Cocaine

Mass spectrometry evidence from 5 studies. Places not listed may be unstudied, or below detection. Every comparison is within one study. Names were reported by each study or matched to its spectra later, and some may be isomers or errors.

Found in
* blood serum (Homo sapiens): 2 studies
* blood plasma (Homo sapiens): 1 study
* sea spray aerosol (microbial community): 1 study
* coastal seawater (microbial community): 1 study

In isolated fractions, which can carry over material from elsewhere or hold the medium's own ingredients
* river water, PPL-extractable dissolved organic matter (microbial community): 1 study